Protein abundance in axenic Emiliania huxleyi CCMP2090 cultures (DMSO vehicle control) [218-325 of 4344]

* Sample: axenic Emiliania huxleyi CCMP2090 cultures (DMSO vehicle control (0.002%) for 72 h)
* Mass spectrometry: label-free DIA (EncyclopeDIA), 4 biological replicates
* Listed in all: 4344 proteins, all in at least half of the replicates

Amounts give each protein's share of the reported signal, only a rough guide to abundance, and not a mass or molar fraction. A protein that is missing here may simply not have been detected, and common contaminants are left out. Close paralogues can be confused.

{"rank": 218, "gene_name": "EMIHUDRAFT_358281", "protein_id": "R1DMC9", "description": "Histone H2A", "share (ppm)": 970}
{"rank": 219, "gene_name": "EMIHUDRAFT_423315", "protein_id": "R1FKY6", "description": "UDP-glucose 6-dehydrogenase", "share (ppm)": 960}
{"rank": 220, "gene_name": "EMIHUDRAFT_456269", "protein_id": "R1D9U1", "description": "ATP synthase O subunit mitochondrial", "share (ppm)": 950}
{"rank": 221, "gene_name": "EMIHUDRAFT_432606", "protein_id": "R1DVE7", "description": "Succinate-semialdehyde dehydrogenase [NAD(P)]", "share (ppm)": 950}
{"rank": 222, "gene_name": "Lhcf23", "protein_id": "R1EY91", "description": "Light harvesting protein", "share (ppm)": 950}
{"rank": 223, "gene_name": "EMIHUDRAFT_441818", "protein_id": "R1DBB7", "description": "Large ribosomal subunit protein uL4c", "share (ppm)": 950}
{"rank": 224, "gene_name": "EMIHUDRAFT_417468", "protein_id": "R1DUQ5", "description": "Gelsolin with villin headpeace", "share (ppm)": 940}
{"rank": 225, "gene_name": "EMIHUDRAFT_352634", "protein_id": "R1EZT6", "description": "F-ATPase gamma subunit", "share (ppm)": 940}
{"rank": 226, "gene_name": "Rab1a-1", "protein_id": "R1B3E1", "description": "Rab family GTPase", "share (ppm)": 930}
{"rank": 227, "gene_name": "EMIHUDRAFT_415940", "protein_id": "R1DYC7", "description": "Glycerol-3-phosphate dehydrogenase NAD-dependent N-terminal domain-containing protein", "share (ppm)": 930}
{"rank": 228, "gene_name": "EMIHUDRAFT_237243", "protein_id": "R1EYP9", "description": "Uncharacterized protein", "share (ppm)": 920}
{"rank": 229, "gene_name": "EMIHUDRAFT_434382", "protein_id": "R1F6X1", "description": "CSD domain-containing protein", "share (ppm)": 920}
{"rank": 230, "gene_name": "Lhcf3", "protein_id": "R1D2Y4", "description": "Light harvesting protein", "share (ppm)": 920}
{"rank": 231, "gene_name": "EMIHUDRAFT_415924", "protein_id": "R1CAZ6", "description": "Heat shock protein 90", "share (ppm)": 920}
{"rank": 232, "gene_name": "EMIHUDRAFT_452787", "protein_id": "R1BJM5", "description": "inorganic diphosphatase", "share (ppm)": 910}
{"rank": 233, "gene_name": "EMIHUDRAFT_218313", "protein_id": "R1BEH6", "description": "Light harvesting protein", "share (ppm)": 910}
{"rank": 234, "gene_name": "EMIHUDRAFT_413872", "protein_id": "R1C896", "description": "RNA helicase", "share (ppm)": 910}
{"rank": 235, "gene_name": "EMIHUDRAFT_444073", "protein_id": "R1CKT7", "description": "NAD(P)-binding domain-containing protein", "share (ppm)": 910}
{"rank": 236, "gene_name": "Lhcf32", "protein_id": "R1CP00", "description": "Light harvesting protein", "share (ppm)": 910}
{"rank": 237, "gene_name": "EMIHUDRAFT_432789", "protein_id": "R1BIT6", "description": "Rieske domain-containing protein", "share (ppm)": 900}
{"rank": 238, "gene_name": "EMIHUDRAFT_225692", "protein_id": "R1DNU5", "description": "glutamate synthase (ferredoxin)", "share (ppm)": 890}
{"rank": 239, "gene_name": "EMIHUDRAFT_453525", "protein_id": "R1CUZ0", "description": "Ornithine cyclodeaminase", "share (ppm)": 890}
{"rank": 240, "gene_name": "EMIHUDRAFT_415280", "protein_id": "R1D6R5", "description": "40S ribosomal protein S3", "share (ppm)": 880}
{"rank": 241, "gene_name": "EMIHUDRAFT_440649", "protein_id": "R1DLA7", "description": "Uncharacterized protein", "share (ppm)": 880}
{"rank": 242, "gene_name": "EMIHUDRAFT_448062", "protein_id": "R1E5Y1", "description": "Delta-aminolevulinic acid dehydratase", "share (ppm)": 870}
{"rank": 243, "gene_name": "EMIHUDRAFT_465509", "protein_id": "R1BFN3", "description": "GMP synthase (glutamine-hydrolyzing)", "share (ppm)": 870}
{"rank": 244, "gene_name": "EMIHUDRAFT_433742", "protein_id": "R1FTT4", "description": "60S ribosomal protein L27", "share (ppm)": 860}
{"rank": 245, "gene_name": "EMIHUDRAFT_440786", "protein_id": "R1FR78", "description": "1-deoxy-D-xylulose-5-phosphate synthase", "share (ppm)": 860}
{"rank": 246, "gene_name": "EMIHUDRAFT_359239", "protein_id": "R1BDS5", "description": "Pyruvate dehydrogenase E1 component subunit alpha", "share (ppm)": 860}
{"rank": 247, "gene_name": "EMIHUDRAFT_445032", "protein_id": "R1C9S8", "description": "60S ribosomal protein L11", "share (ppm)": 860}
{"rank": 248, "gene_name": "EMIHUDRAFT_438170", "protein_id": "R1DK06", "description": "Uncharacterized protein", "share (ppm)": 860}
{"rank": 249, "gene_name": "EMIHUDRAFT_451022", "protein_id": "R1CB91", "description": "Malate dehydrogenase", "share (ppm)": 860}
{"rank": 250, "gene_name": "EMIHUDRAFT_437270", "protein_id": "R1DV19", "description": "Mitochondrial carrier protein", "share (ppm)": 850}
{"rank": 251, "gene_name": "EMIHUDRAFT_358841", "protein_id": "R1D1Z4", "description": "60S acidic ribosomal protein P1", "share (ppm)": 850}
{"rank": 252, "gene_name": "EMIHUDRAFT_462184", "protein_id": "R1FV92", "description": "TATA-binding protein interacting (TIP20) domain-containing protein", "share (ppm)": 850}
{"rank": 253, "gene_name": "EMIHUDRAFT_421941", "protein_id": "R1DLL7", "description": "Zeta-carotene desaturase, chloroplastic/chromoplastic", "share (ppm)": 850}
{"rank": 254, "gene_name": "EMIHUDRAFT_349824", "protein_id": "R1EAZ3", "description": "CRAL-TRIO domain-containing protein", "share (ppm)": 850}
{"rank": 255, "gene_name": "Lhcf16_1", "protein_id": "R1EB65", "description": "Light harvesting protein", "share (ppm)": 840}
{"rank": 256, "gene_name": "EMIHUDRAFT_419514", "protein_id": "R1FCB9", "description": "CobW C-terminal domain-containing protein", "share (ppm)": 840}
{"rank": 257, "gene_name": "Lhcf46_1", "protein_id": "R1DB89", "description": "Light harvesting protein", "share (ppm)": 840}
{"rank": 258, "gene_name": "EMIHUDRAFT_455074", "protein_id": "R1DLH2", "description": "Uncharacterized protein", "share (ppm)": 830}
{"rank": 259, "gene_name": "EMIHUDRAFT_416466", "protein_id": "R1DP62", "description": "Large ribosomal subunit protein eL22", "share (ppm)": 830}
{"rank": 260, "gene_name": "EMIHUDRAFT_439403", "protein_id": "R1B2I4", "description": "Uncharacterized protein", "share (ppm)": 830}
{"rank": 261, "gene_name": "PGK_2", "protein_id": "R1B7H9", "description": "Phosphoglycerate kinase", "share (ppm)": 830}
{"rank": 262, "gene_name": "EMIHUDRAFT_424447", "protein_id": "R1EN26", "description": "Uncharacterized protein", "share (ppm)": 830}
{"rank": 263, "gene_name": "AP2A-1", "protein_id": "R1EHE0", "description": "AP-2 complex subunit alpha", "share (ppm)": 820}
{"rank": 264, "gene_name": "ATPVE", "protein_id": "R1D8W8", "description": "Vacuolar H+-ATPase V1 sector, subunit E", "share (ppm)": 820}
{"rank": 265, "gene_name": "rps2", "protein_id": "Q4G3A3", "description": "Small ribosomal subunit protein uS2c", "share (ppm)": 810}
{"rank": 266, "gene_name": "EMIHUDRAFT_107327", "protein_id": "R1D468", "description": "Uncharacterized protein", "share (ppm)": 810}
{"rank": 267, "gene_name": "EMIHUDRAFT_365759", "protein_id": "R1D3T5", "description": "Uncharacterized protein", "share (ppm)": 810}
{"rank": 268, "gene_name": "EMIHUDRAFT_48468", "protein_id": "R1BUK7", "description": "peptidylprolyl isomerase", "share (ppm)": 810}
{"rank": 269, "gene_name": "EMIHUDRAFT_435303", "protein_id": "R1CRC7", "description": "Uncharacterized protein", "share (ppm)": 800}
{"rank": 270, "gene_name": "EMIHUDRAFT_98480", "protein_id": "R1FPX8", "description": "Uncharacterized protein", "share (ppm)": 800}
{"rank": 271, "gene_name": "EMIHUDRAFT_65422", "protein_id": "R1EHT6", "description": "40S ribosomal protein S28", "share (ppm)": 790}
{"rank": 272, "gene_name": "EMIHUDRAFT_252473", "protein_id": "R1DM18", "description": "J domain-containing protein", "share (ppm)": 790}
{"rank": 273, "gene_name": "MER2", "protein_id": "R1FTP5", "description": "Putative mercuric reductase", "share (ppm)": 790}
{"rank": 274, "gene_name": "rps7", "protein_id": "Q4G343", "description": "Small ribosomal subunit protein uS7c", "share (ppm)": 780}
{"rank": 275, "gene_name": "PGMI1", "protein_id": "R1CCM8", "description": "phosphoglycerate mutase (2,3-diphosphoglycerate-independent)", "share (ppm)": 780}
{"rank": 276, "gene_name": "ADF", "protein_id": "R1D9G4", "description": "Actin depolymerizing factor ADF/cofilin", "share (ppm)": 780}
{"rank": 277, "gene_name": "EMIHUDRAFT_447532", "protein_id": "R1FSB1", "description": "Uncharacterized protein", "share (ppm)": 780}
{"rank": 278, "gene_name": "EMIHUDRAFT_422149", "protein_id": "R1DUR0", "description": "RNA helicase", "share (ppm)": 780}
{"rank": 279, "gene_name": "EMIHUDRAFT_237754", "protein_id": "R1ER38", "description": "EF-hand domain-containing protein", "share (ppm)": 770}
{"rank": 280, "gene_name": "EMIHUDRAFT_70323", "protein_id": "R1FQ88", "description": "Pyruvate kinase", "share (ppm)": 770}
{"rank": 281, "gene_name": "EMIHUDRAFT_449195", "protein_id": "R1F8V2", "description": "Uncharacterized protein", "share (ppm)": 770}
{"rank": 282, "gene_name": "EMIHUDRAFT_421500", "protein_id": "R1CM81", "description": "serine--tRNA ligase", "share (ppm)": 770}
{"rank": 283, "gene_name": "EMIHUDRAFT_223278", "protein_id": "R1DY40", "description": "Ribosomal protein S8", "share (ppm)": 760}
{"rank": 284, "gene_name": "Lhcf69", "protein_id": "R1DDZ6", "description": "Light harvesting protein", "share (ppm)": 760}
{"rank": 285, "gene_name": "EMIHUDRAFT_455448", "protein_id": "R1DIZ9", "description": "Mitochondrial carrier protein", "share (ppm)": 760}
{"rank": 286, "gene_name": "GGPS", "protein_id": "R1CWE3", "description": "Geranylgeranyl pyrophosphate synthase", "share (ppm)": 760}
{"rank": 287, "gene_name": "EMIHUDRAFT_422986", "protein_id": "R1DXI8", "description": "Obg-like ATPase 1", "share (ppm)": 760}
{"rank": 288, "gene_name": "EMIHUDRAFT_463191", "protein_id": "R1F3K2", "description": "Uncharacterized protein", "share (ppm)": 750}
{"rank": 289, "gene_name": "EMIHUDRAFT_359879", "protein_id": "R1B7J9", "description": "Isochorismatase-like domain-containing protein", "share (ppm)": 750}
{"rank": 290, "gene_name": "EMIHUDRAFT_434842", "protein_id": "R1F396", "description": "14-3-3 protein", "share (ppm)": 740}
{"rank": 291, "gene_name": "EMIHUDRAFT_420028", "protein_id": "R1FZM9", "description": "60S ribosomal protein L18a", "share (ppm)": 740}
{"rank": 292, "gene_name": "EMIHUDRAFT_461104", "protein_id": "R1E3D4", "description": "Uncharacterized protein", "share (ppm)": 740}
{"rank": 293, "gene_name": "EMIHUDRAFT_433093", "protein_id": "R1D8W1", "description": "Plectin/eS10 N-terminal domain-containing protein", "share (ppm)": 740}
{"rank": 294, "gene_name": "EMIHUDRAFT_109740", "protein_id": "R1FEQ5", "description": "Uncharacterized protein", "share (ppm)": 740}
{"rank": 295, "gene_name": "EMIHUDRAFT_438265", "protein_id": "R1DCN0", "description": "Oxidoreductase FAD/NAD(P)-binding domain-containing protein", "share (ppm)": 740}
{"rank": 296, "gene_name": "EMIHUDRAFT_419394", "protein_id": "R1C7Q5", "description": "RRM domain-containing protein", "share (ppm)": 730}
{"rank": 297, "gene_name": "ICL1", "protein_id": "R1C144", "description": "Isocitrate lyase", "share (ppm)": 720}
{"rank": 298, "gene_name": "CPS1", "protein_id": "R1EDI0", "description": "Carbamoyl phosphate synthetase", "share (ppm)": 720}
{"rank": 299, "gene_name": "EMIHUDRAFT_432900", "protein_id": "R1DFG8", "description": "Peptidyl-prolyl cis-trans isomerase", "share (ppm)": 720}
{"rank": 300, "gene_name": "EMIHUDRAFT_435143", "protein_id": "R1EXU2", "description": "Prohibitin", "share (ppm)": 720}
{"rank": 301, "gene_name": "EMIHUDRAFT_421349", "protein_id": "R1EIB3", "description": "Importin subunit alpha", "share (ppm)": 710}
{"rank": 302, "gene_name": "rpl6", "protein_id": "Q4G353", "description": "Large ribosomal subunit protein uL6c", "share (ppm)": 710}
{"rank": 303, "gene_name": "EMIHUDRAFT_454835", "protein_id": "R1DQ22", "description": "glycine--tRNA ligase", "share (ppm)": 710}
{"rank": 304, "gene_name": "EMIHUDRAFT_259662", "protein_id": "R1CPS1", "description": "FAS1 domain-containing protein", "share (ppm)": 710}
{"rank": 305, "gene_name": "EMIHUDRAFT_108051", "protein_id": "R1D5H9", "description": "K Homology domain-containing protein", "share (ppm)": 710}
{"rank": 306, "gene_name": "EMIHUDRAFT_467752", "protein_id": "R1F471", "description": "ABC1 atypical kinase-like domain-containing protein", "share (ppm)": 710}
{"rank": 307, "gene_name": "EMIHUDRAFT_432669", "protein_id": "R1CCX2", "description": "Protein kinase domain-containing protein", "share (ppm)": 710}
{"rank": 308, "gene_name": "EMIHUDRAFT_204066", "protein_id": "R1D306", "description": "O-methyltransferase dimerisation domain-containing protein", "share (ppm)": 700}
{"rank": 309, "gene_name": "EMIHUDRAFT_453920", "protein_id": "R1CPI1", "description": "Putative acyl-CoA dehydrogenase", "share (ppm)": 700}
{"rank": 310, "gene_name": "EMIHUDRAFT_437005", "protein_id": "R1BWL7", "description": "20 kDa chaperonin, chloroplastic", "share (ppm)": 700}
{"rank": 311, "gene_name": "COPA1-1", "protein_id": "R1BBF2", "description": "Coatomer subunit alpha", "share (ppm)": 700}
{"rank": 312, "gene_name": "RPL30", "protein_id": "R1DSP2", "description": "Putative ribosomal protein L30", "share (ppm)": 700}
{"rank": 313, "gene_name": "EMIHUDRAFT_429491", "protein_id": "R1FJG9", "description": "glycine hydroxymethyltransferase", "share (ppm)": 700}
{"rank": 314, "gene_name": "EMIHUDRAFT_441206", "protein_id": "R1DHY2", "description": "Short-chain dehydrogenase", "share (ppm)": 690}
{"rank": 315, "gene_name": "EMIHUDRAFT_434814", "protein_id": "R1D0L2", "description": "CSD domain-containing protein", "share (ppm)": 690}
{"rank": 316, "gene_name": "EMIHUDRAFT_426015", "protein_id": "R1BXY2", "description": "proton-translocating NAD(P)(+) transhydrogenase", "share (ppm)": 690}
{"rank": 317, "gene_name": "EMIHUDRAFT_421687", "protein_id": "R1E929", "description": "Cell division protein FtsZ", "share (ppm)": 690}
{"rank": 318, "gene_name": "EMIHUDRAFT_223054", "protein_id": "R1G2U6", "description": "60S ribosomal protein L7a", "share (ppm)": 680}
{"rank": 319, "gene_name": "EMIHUDRAFT_451133", "protein_id": "R1CA29", "description": "Acetyl-coenzyme A synthetase", "share (ppm)": 680}
{"rank": 320, "gene_name": "EMIHUDRAFT_467805", "protein_id": "R1FJD6", "description": "Uncharacterized protein", "share (ppm)": 680}
{"rank": 321, "gene_name": "EMIHUDRAFT_438904", "protein_id": "R1B834", "description": "Diaminopimelate decarboxylase", "share (ppm)": 670}
{"rank": 322, "gene_name": "EMIHUDRAFT_415245", "protein_id": "R1D9K0", "description": "Importin N-terminal domain-containing protein", "share (ppm)": 670}
{"rank": 323, "gene_name": "rpl5", "protein_id": "Q4G355", "description": "Large ribosomal subunit protein uL5c", "share (ppm)": 670}
{"rank": 324, "gene_name": "EMIHUDRAFT_464972", "protein_id": "R1BPC9", "description": "Uncharacterized protein", "share (ppm)": 670}
{"rank": 325, "gene_name": "EMIHUDRAFT_453823", "protein_id": "R1CQF0", "description": "Putative mitochondrial elongation factor", "share (ppm)": 670}